## SCYL1, N-terminal kinase-like protein in Homo sapiens [Q96KG9] (entries 1 to 244 of 733)

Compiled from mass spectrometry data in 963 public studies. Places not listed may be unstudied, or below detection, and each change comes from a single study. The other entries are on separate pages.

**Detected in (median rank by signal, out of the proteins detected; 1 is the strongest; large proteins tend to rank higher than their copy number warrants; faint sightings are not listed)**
head and neck squamous cell carcinoma tumor — rank 450 of 9200 (1 study)
JJN-3 cells — rank 680 of 8400 (1 study)
osteoblasts — rank 660 of 7100 (1 study)
MNT-1 cells — rank 620 of 5800 (2 studies, 440 to 790)
NCI-H929 cells — rank 800 of 8500 (1 study)
lentoid bodies — rank 900 of 8700 (1 study)
cultured breast cell line — rank 810 of 6900 (1 study)
blood — rank 590 of 3400 (1 study)
SCaBER cells — rank 750 of 5400 (1 study)
RC-K8 cells — rank 940 of 7800 (1 study)
menstrual blood-derived mesenchymal stem cells — rank 400 of 1300 (1 study)
KG-1a cells — rank 900 of 6000 (1 study)
cholangiocytes — rank 1000 of 7500 (1 study)
TIG-3 cells — rank 980 of 6700 (1 study)
prostate tumor orthograft (Homo sapiens with Mus musculus) — rank 700 of 3000 (1 study)
LM3 cells — rank 950 of 5300 (1 study)
VCaP cells — rank 1100 of 6300 (2 studies, 920 to 1200)
GP2d cells — rank 1100 of 6200 (1 study)
HFFF-TERT fibroblasts (Homo sapiens with Human betaherpesvirus 5) — rank 1100 of 7000 (2 studies, 810 to 1500)
fibroblasts (Homo sapiens with human cytomegalovirus) — rank 1100 of 6600 (1 study)
SK-BR-3 cells — rank 1000 of 5600 (3 studies, 990 to 1600)
prostate cancer organoids — rank 1200 of 7100 (1 study)
RERF-LC-KJ cells — rank 820 of 3300 (1 study)
fibroblasts (Homo sapiens with Murine respirovirus) — rank 1300 of 7300 (1 study)
bone marrow mesenchymal stem cells — rank 1100 of 5500 (2 studies, 890 to 1400)
white matter — rank 1300 of 6900 (1 study)
CaOV3 cells — rank 1100 of 5000 (1 study)
OCI-Ly1 cells — rank 1400 of 7900 (1 study)
osteosarcoma cells — rank 1300 of 7100 (1 study)
placenta barrier model — rank 1300 of 7000 (1 study)
LS180 cells — rank 1700 of 11000 (1 study)
bone marrow mesenchymal stromal cells — rank 1300 of 5800 (1 study)
renal proximal tubular epithelial cells — rank 1500 of 7500 (1 study)
liver sinusoidal endothelial cells — rank 1400 of 6800 (1 study)
renal proximal tubular epithelial cells (Homo sapiens with BK polyomavirus) — rank 1500 of 7500 (1 study)
HFFF2 cells (Homo sapiens with Human betaherpesvirus 5) — rank 1400 of 6800 (1 study)
LNCaP cells — rank 1400 of 6000 (7 studies, 1200 to 2300)
SKOV3-IP1 cells — rank 1400 of 6300 (1 study)
HFFF-TERT fibroblasts — rank 1500 of 6900 (2 studies, 1200 to 1800)
Tig120 fibroblasts — rank 1100 of 3500 (1 study)
BJ-5ta cells — rank 1400 of 6400 (1 study)
LS1034 cells — rank 1600 of 7900 (1 study)
ME-1 cells — rank 1400 of 5800 (1 study)
HFFF-TERT fibroblasts (Homo sapiens with Vaccinia virus) — rank 1500 of 6900 (2 studies, 1100 to 1900)
MDA-MB-468 cells — rank 1400 of 5600 (5 studies, 700 to 1900)
HMC3 cells — rank 1700 of 8100 (2 studies, 1100 to 2200)
lung adenocarcinoma cells — rank 1600 of 7100 (2 studies, 1100 to 2000)
prefrontal cortex — rank 1700 of 8500 (1 study)
ABC-1 cells — rank 1100 of 3300 (1 study)
kidney tubular epithelial cells — rank 1800 of 9200 (1 study)
H441 cells — rank 1600 of 7700 (2 studies, 1300 to 2000)
SCC13 cells — rank 1200 of 4400 (1 study)
mesangial cells — rank 1500 of 6800 (1 study)
dermal fibroblasts — rank 1400 of 5700 (9 studies, middle half 1300 to 1600)
bone marrow mesenchymal progenitor cells — rank 1100 of 3500 (1 study)
synovial fibroblasts — rank 1500 of 6000 (1 study)
QBI-293 cells — rank 1600 of 7000 (1 study)
pericytes — rank 1500 of 6500 (1 study)
retinal pigment epithelium — rank 1600 of 7100 (1 study)
SUM159PT cells — rank 1400 of 5600 (5 studies, 970 to 2500)
giant cell tumor of bone cells — rank 1600 of 7000 (1 study)
fibroblasts (Homo sapiens with Human betaherpesvirus 5) — rank 1600 of 6900 (1 study)
embryoid bodies — rank 1700 of 7200 (1 study)
MRC-5 cells — rank 1300 of 4700 (2 studies, 990 to 1700)
MM.1S cells — rank 1500 of 5600 (8 studies, middle half 1300 to 1800)
honeycomb cyst airway — rank 1200 of 3500 (1 study)
NCI-H660 cells — rank 1900 of 9500 (1 study)
cancer-associated fibroblasts — rank 1600 of 6700 (2 studies, 1500 to 1700)
NCH82 cells — rank 1000 of 2600 (1 study)
RPMI-8226 cells — rank 1600 of 6200 (2 studies, 1200 to 1900)
PC-3 cells — rank 1600 of 6400 (9 studies, middle half 1000 to 1700)
Hs 578T cells — rank 1500 of 5600 (2 studies, 1300 to 1700)
OECM-1 cells — rank 1600 of 6700 (1 study)
SNU-C5 cells (Homo sapiens with Escherichia coli) — rank 1900 of 9100 (1 study)
small airway — rank 1000 of 2600 (1 study)
midbrain organoids — rank 1600 of 6300 (1 study)
iPSC-derived microglia — rank 1700 of 6700 (2 studies, 1600 to 1700)
cervical squamous cell carcinoma cells — rank 1600 of 6300 (1 study)
foreskin fibroblasts — rank 1400 of 5100 (2 studies, 1300 to 1600)
iPSC-derived endothelial cells — rank 1700 of 6700 (1 study)
SET-2 cells — rank 1600 of 5900 (1 study)
MRC-5 cells (Homo sapiens with Simian adenovirus Y25 with Severe acute respiratory syndrome coronavirus 2) — rank 1600 of 5900 (1 study)
hTERT RPE-1 cells — rank 1700 of 7100 (3 studies, 1200 to 2100)
fibroblastic foci — rank 1100 of 2700 (1 study)
ovarian clear cell carcinoma cells — rank 1600 of 6100 (1 study)
SD-1 cells — rank 1600 of 5700 (1 study)
SW1710 cells — rank 1000 of 2500 (1 study)
LNCaP AI cells — rank 1700 of 6700 (1 study)
TT cells — rank 1900 of 8100 (1 study)
mesenchymal stem cells — rank 1400 of 4800 (4 studies, 1100 to 1700)
fibroblasts — rank 1600 of 5700 (6 studies, 1100 to 2900)
HaCaT cells — rank 1900 of 8400 (3 studies, 1800 to 2800)
SW1463 cells — rank 1900 of 8600 (1 study)
NIH:OVCAR-3 cells — rank 1500 of 4900 (1 study)
pancreatic tumor — rank 1900 of 8200 (2 studies, 1500 to 2300)
SNU-C5 cells — rank 1900 of 8000 (1 study)
HEL92.1.7 cells — rank 1600 of 5800 (1 study)
iPSC-derived astrocytes (Homo sapiens with JC polyomavirus) — rank 1800 of 7600 (1 study)
Mono-Mac-6 cells — rank 1600 of 6000 (1 study)
meibomian gland carcinoma cells — rank 1300 of 3800 (1 study)
UPMM2 cells — rank 1200 of 3000 (1 study)
A673 cells — rank 1600 of 5900 (2 studies, 1200 to 2100)
KG-1 cells — rank 1600 of 6000 (1 study)
low-grade serous ovarian cancer cells — rank 1200 of 3400 (1 study)
glioblastoma cells — rank 1700 of 6800 (4 studies, 1100 to 2400)
metastatic pancreatic ductal adenocarcinoma tumor — rank 1800 of 7000 (1 study)
BT-474 cells — rank 1600 of 5800 (4 studies, 740 to 1800)
OCI-AML5 cells — rank 1600 of 5900 (1 study)
gingival fibroblasts (Homo sapiens with Human alphaherpesvirus 1) — rank 1500 of 5200 (1 study)
MM6 cells — rank 1600 of 5900 (1 study)
HepAD38 cells — rank 1400 of 4400 (1 study)
MFM223 and MDA-MB-231 cells — rank 1800 of 6900 (1 study)
NCI-H838 cells — rank 1200 of 3100 (1 study)
1321N1 cells — rank 2200 of 11000 (1 study)
U-87 MG cells — rank 1600 of 5200 (4 studies, 1400 to 2600)
A549-hACE2 cells (Homo sapiens with Severe acute respiratory syndrome coronavirus 2) — rank 1800 of 6700 (1 study)
RS4;11 cells — rank 1700 of 5800 (1 study)
lung tumor — rank 1600 of 5700 (4 studies, 1500 to 2100)
iPSC-derived cardiac cells — rank 1800 of 6800 (1 study)
iPSC-derived cardioids — rank 1500 of 4600 (1 study)
A549-hACE2 cells — rank 1800 of 6700 (1 study)
KURAMOCHI cells — rank 1600 of 5100 (1 study)
HFFF2 cells — rank 1800 of 6700 (1 study)
ARPE-19 cells — rank 1800 of 6600 (2 studies, 1600 to 2000)
ovarian tumor — rank 1900 of 7300 (3 studies, 1800 to 2400)
iPSC-derived neuronal cells — rank 1900 of 7600 (1 study)
HEK293A cells — rank 1500 of 4400 (1 study)
D283 Med cells — rank 2200 of 9600 (1 study)
UPMM3 cells — rank 1300 of 3200 (1 study)
pericytes (Homo sapiens with Human immunodeficiency virus 1 with Severe acute respiratory syndrome coronavirus 2) — rank 1800 of 6500 (1 study)
EOL-1 cells — rank 1700 of 5900 (1 study)
RKO cells — rank 1600 of 5200 (9 studies, middle half 1600 to 1700)
coronary artery smooth muscle cells — rank 1400 of 3600 (2 studies, 1300 to 1400)
urothelial cells (Homo sapiens with BK polyomavirus) — rank 2000 of 7500 (1 study)
HFF-1 cells (Homo sapiens with Human betaherpesvirus 5) — rank 1600 of 5100 (1 study)
COR-L24 cells — rank 2100 of 8500 (1 study)
GAMG cells — rank 1900 of 7000 (2 studies)
aortic smooth muscle cells — rank 1700 of 5300 (1 study)
femoral artery — rank 1400 of 3600 (1 study)
perirhinal cortex — rank 1600 of 4900 (1 study)
BT-549 cells — rank 1800 of 5900 (4 studies, 1400 to 2000)
T47D cells — rank 1500 of 4300 (8 studies, middle half 1300 to 1600)
NCI-H292 cells — rank 1800 of 6000 (1 study)
blood platelets — rank 1400 of 3700 (2 studies, 1300 to 1500)
SKM-1 cells — rank 1800 of 6000 (1 study)
medulloblastoma — rank 2000 of 7700 (2 studies, 1700 to 2400)
valve interstitial cells — rank 2000 of 7600 (1 study)
MDA-MB-231-LM2 cells — rank 1700 of 5600 (1 study)
urothelial cells — rank 2000 of 7500 (1 study)
BJ fibroblasts — rank 1200 of 2500 (1 study)
LX-2 cells — rank 2000 of 7300 (2 studies, 1700 to 2200)
mammary epithelial and breast cancer cell lines — rank 1500 of 4300 (1 study)
IGROV1 cells — rank 1700 of 5200 (1 study)
SK-MEL-28 cells — rank 2400 of 11000 (1 study)
Caco-2 cells — rank 1600 of 4900 (6 studies, 1400 to 2700)
pericytes (Homo sapiens with Severe acute respiratory syndrome coronavirus 2) — rank 1900 of 6500 (1 study)
induced neurons — rank 2100 of 7600 (3 studies, 1000 to 2500)
MCF-7 cells — rank 1700 of 4800 (28 studies, middle half 1300 to 2100)
hepatic stellate cells — rank 1900 of 6400 (1 study)
HaCaT cells (Homo sapiens with Human alphaherpesvirus 1) — rank 1800 of 5800 (1 study)
NALM-6 cells — rank 2200 of 8100 (1 study)
liver spheroids — rank 1800 of 5900 (1 study)
intestinal epithelial cell monolayers — rank 1800 of 5500 (1 study)
lymphoma cell lines — rank 2300 of 9100 (1 study)
endothelial colony forming cells — rank 2200 of 8300 (1 study)
Caco-2 cells (Homo sapiens with Severe acute respiratory syndrome coronavirus 2) — rank 1700 of 5100 (4 studies, 1300 to 2200)
tumor — rank 1900 of 6200 (1 study)
A549 cells (Homo sapiens with Simian adenovirus Y25 with Severe acute respiratory syndrome coronavirus 2) — rank 1900 of 6400 (1 study)
HFF-1 cells — rank 1700 of 4700 (4 studies, 1500 to 2200)
H1299 cells — rank 2100 of 7300 (3 studies, 1900 to 3500)
HFFF-TERT fibroblasts (Homo sapiens with human cytomegalovirus) — rank 1800 of 5800 (1 study)
dental pulp stem cells — rank 1600 of 4400 (1 study)
OCI-AML3 cells — rank 1900 of 6000 (1 study)
JeKo-1 cells — rank 1800 of 5500 (1 study)
entorhinal cortex — rank 1700 of 4800 (1 study)
T24 cells — rank 2100 of 7700 (2 studies, 1700 to 2600)
brain organoids (Homo sapiens with Oropouche virus) — rank 1800 of 5200 (1 study)
OPM-2 cells — rank 2200 of 8100 (1 study)
K029A cells — rank 2000 of 6600 (1 study)
OVCAR-8 cells — rank 1900 of 6300 (2 studies, 1100 to 2800)
ES-2 cells — rank 1700 of 4800 (1 study)
MCF10A cells — rank 2100 of 7200 (5 studies, 1700 to 3600)
OE33 cells — rank 1700 of 4600 (2 studies)
peripheral blood mononuclear cells — rank 1900 of 6100 (4 studies, 1600 to 3300)
gastric cancer cell lines — rank 2100 of 7500 (1 study)
SW480 cells — rank 2100 of 6900 (7 studies, 1400 to 2700)
pleura — rank 1800 of 5500 (1 study)
WM239A cells — rank 2100 of 7200 (1 study)
NB1 cells — rank 2300 of 8300 (2 studies, 1900 to 2700)
pancreatic stellate cells — rank 1600 of 4200 (1 study)
kidney tubulointerstitium — rank 2100 of 6800 (1 study)
Huh7 cells (Homo sapiens with MERS coronavirus) — rank 2100 of 6900 (1 study)
2-cell embryo — rank 2000 of 6100 (1 study)
LP-1 cells — rank 2300 of 8100 (1 study)
UT-7 cells — rank 1900 of 5900 (1 study)
IMR-90 cells — rank 2200 of 7500 (1 study)
LM2 cells — rank 2200 of 7400 (1 study)
T-ALL cells — rank 2200 of 7500 (1 study)
RPTEC/TERT1 cells — rank 1600 of 4000 (1 study)
HCT116 cells — rank 1900 of 5700 (28 studies, middle half 1700 to 2600)
lung microvascular endothelial cells — rank 1700 of 4600 (1 study)
HUVEC-CS cells — rank 2000 of 5900 (1 study)
iPSC-derived neural cells — rank 2300 of 8300 (1 study)
skin tumor — rank 2100 of 6500 (1 study)
AsPC-1 cells — rank 1900 of 5300 (2 studies, 1700 to 2000)
THP-1 macrophages (Homo sapiens with Vaccinia virus) — rank 2200 of 7200 (1 study)
OCI-AML2 cells — rank 2000 of 6100 (1 study)
memory T cells — rank 1900 of 5500 (1 study)
primary hepatocytes — rank 1900 of 5400 (2 studies)
LN-229 cells — rank 1100 of 2000 (2 studies, 600 to 1700)
Ishikawa cells — rank 1900 of 5400 (2 studies, 1400 to 2400)
1BR3-hTERT cells — rank 2200 of 7400 (1 study)
SW1990 cells — rank 2200 of 7000 (1 study)
skeletal muscle myotubes — rank 1500 of 3400 (2 studies, 1400 to 1700)
MelJuSo cells — rank 2100 of 6700 (1 study)
neural progenitor cells — rank 2200 of 7300 (3 studies, 2100 to 2600)
astrocytes (Homo sapiens with Human immunodeficiency virus 1 with Severe acute respiratory syndrome coronavirus 2) — rank 2000 of 5600 (1 study)
TEX cells — rank 2200 of 6800 (1 study)
germinal vesicle oocytes — rank 2000 of 6000 (1 study)
A549-ACE2 cells (Homo sapiens with Severe acute respiratory syndrome coronavirus 2) — rank 2000 of 5700 (3 studies, 1800 to 2800)
U251 cells — rank 1900 of 5400 (3 studies, 1700 to 2300)
mature monocyte-derived dendritic cells (Homo sapiens with human herpesvirus 2) — rank 1600 of 3800 (1 study)
SNU-423 cells — rank 2100 of 6600 (1 study)
HEK293 cells — rank 2100 of 6500 (40 studies, middle half 1800 to 2800)
medulloblastoma tumor — rank 2400 of 8300 (1 study)
HEK293T cells (Homo sapiens with Severe acute respiratory syndrome coronavirus 2) — rank 1900 of 5200 (1 study)
organotypic epidermis — rank 2200 of 6700 (1 study)
A549-ACE2 cells — rank 2000 of 5700 (3 studies, 2000 to 3000)
granulosa cells — rank 1700 of 4000 (4 studies, 1400 to 1800)
GSC456 glioblastoma stem cells — rank 2200 of 7000 (1 study)
Calu-3 cells (Homo sapiens with Severe acute respiratory syndrome coronavirus 2) — rank 2300 of 7400 (3 studies, 2300 to 3400)
C-28/I2 cells — rank 1700 of 3800 (1 study)
CD34+ hematopoietic stem/progenitor cells — rank 2200 of 7000 (1 study)
SQ20B cells — rank 1500 of 3200 (1 study)
PLB-985 cells — rank 2100 of 5900 (1 study)
Huh7 cells (Homo sapiens with SARS coronavirus) — rank 2200 of 6500 (1 study)
PL-21 cells — rank 2000 of 5700 (1 study)
HUVEC — rank 2200 of 6500 (5 studies, 1600 to 2900)
OVSAHO cells — rank 1900 of 5000 (1 study)
breast tumor — rank 1800 of 4600 (5 studies, 1800 to 2900)
trophectoderm stem cells — rank 1500 of 3000 (1 study)
SIG-M5 cells — rank 2100 of 5800 (1 study)
EA.hy926 cells — rank 2400 of 7900 (2 studies, 2200 to 2600)
hTERT-BJ-5ta fibroblasts — rank 1300 of 2300 (1 study)